## LD31448p (Dmel\CG8149) in Drosophila melanogaster

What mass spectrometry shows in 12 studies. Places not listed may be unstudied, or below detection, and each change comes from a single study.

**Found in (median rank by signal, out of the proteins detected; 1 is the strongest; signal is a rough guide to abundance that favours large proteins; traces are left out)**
• embryo [#700 of 1600 (1 study)]
• S2 cells (Drosophila melanogaster with Cricket paralysis virus) [#760 of 1400 (1 study)]
• S2 cells [#790 of 1400 (1 study)]
• head [#1700 of 5300 (3 studies, 740 to 2000)]
• testis [#2200 of 5700 (1 study)]
• S2R+ cells [#2100 of 4200 (1 study)]
• larva [#3200 of 5100 (2 studies, 2800 to 3500)]
• prepupa [#3800 of 6900 (1 study)]

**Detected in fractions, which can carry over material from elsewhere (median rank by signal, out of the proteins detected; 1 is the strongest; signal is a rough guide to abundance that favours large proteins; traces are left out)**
• L2-4 cells, soluble nuclear extract [#370 of 3800 (1 study)]
• L2-4 cells, chromatin [#440 of 3400 (1 study)]
• L2-4 cells, final pellet [#790 of 3300 (1 study)]

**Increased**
• indirect flight muscles of adult Drosophila melanogaster | salm knockdown vs wild type | 1.6× (n=2)
• Drosophila S2R+ cells | Fl(2)d knockdown vs lacZ control knockdown | 2× (n=4)

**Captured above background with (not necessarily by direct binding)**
• NeutrAvidin pull-downs of biotinylated proteins from fat body of Drosophila melanogaster larvae 6 h after wing imaginal disc ablation | cytosolic V5-TurboID vs lacZ without TurboID | quantified only in cytosolic V5-TurboID (n=3)

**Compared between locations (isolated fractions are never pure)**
• Drosophila melanogaster | jump muscle vs flight muscle | 1.7× higher (n=2)